## At5g66090, Cell wall integrity/stress response component in Arabidopsis thaliana

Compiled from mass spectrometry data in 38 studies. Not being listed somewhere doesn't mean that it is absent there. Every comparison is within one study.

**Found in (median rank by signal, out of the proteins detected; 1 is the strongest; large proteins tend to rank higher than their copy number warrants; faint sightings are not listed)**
- seed — #480 of 4600 (2 studies, 300 to 650)
- dry seed — #380 of 2800 (1 study)
- whole plant — #1400 of 4600 (5 studies, 1100 to 2500)
- leaf — #1100 of 2700 (6 studies, 800 to 1700)
- seedling — #1600 of 4300 (11 studies, middle half 1300 to 1900)
- cultured cells — #1900 of 4700 (2 studies)
- leaf epidermis (Arabidopsis thaliana with Fusarium graminearum) — #1800 of 3600 (1 study)
- cell suspension culture — #2100 of 4800 (1 study)
- seedling (Arabidopsis thaliana with Actinacidiphila cocklensis) — #1500 of 2400 (1 study)
- seedling (Arabidopsis thaliana with Actinacidiphila bryophytorum) — #1500 of 2400 (1 study)
- rosette — #1800 of 3100 (4 studies, 1100 to 2800)
- leaf epidermis — #1900 of 3700 (1 study)
- shoot — #2800 of 6000 (3 studies, 1800 to 4200)
- root — #5100 of 7300 (2 studies, 4600 to 5600)

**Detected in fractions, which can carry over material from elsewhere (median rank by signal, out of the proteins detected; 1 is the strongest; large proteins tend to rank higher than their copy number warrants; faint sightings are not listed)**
- seed, monosomes — #610 of 6300 (1 study)
- seed, polysomes — #1100 of 5300 (1 study)
- cell suspension culture, soluble fraction — #1600 of 6000 (1 study)

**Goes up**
- 8 h high light vs normal light, in leaves of 5-week-old Arabidopsis thaliana Col-0 plants: 2.8x (n=4)
- Cvi-0 vs Col-0, imbibed seeds, monosomal fraction, in seeds of Arabidopsis thaliana accession Cvi-0 vs seeds of Arabidopsis thaliana accession Col-0: 2.1x (n=3)
- Cvi-0 vs Col-0, imbibed seeds, polysomal fraction, in seeds of Arabidopsis thaliana accession Cvi-0 vs seeds of Arabidopsis thaliana accession Col-0: 2.1x (n=3)
- 150 mM NaCl for 2 days vs untreated, in Col-0, in seedlings of Arabidopsis thaliana Col-0: 1.8x (n=3)

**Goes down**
- 48 h vs 26 h after imbibition, in seeds of Arabidopsis thaliana Col-0: 2.5x (n=3)
- imbibed (48 h) vs after-ripened seeds, monosomal fraction, in seeds of Arabidopsis thaliana accession Col-0: 3.1x (n=3)
- imbibed (48 h) vs freshly harvested seeds, polysomal fraction, in seeds of Arabidopsis thaliana accession Col-0: 5x (n=3)
- clpc1 mutant vs wild type, in seedlings of Arabidopsis thaliana Col-0: 1.8x (n=3)
- gun1-101 clpc1 double mutant (20 days) vs wild type (11 days), in seedlings of Arabidopsis thaliana Col-0: 4.1x (n=3)
- heterozygous uS10c deletion vs wild type, in 3-day-old Arabidopsis thaliana seedlings: 2.1x (n=3)
- bpg2 mutant with heterozygous uS10c deletion vs wild type, in 3-day-old Arabidopsis thaliana seedlings: 1.5x (n=3)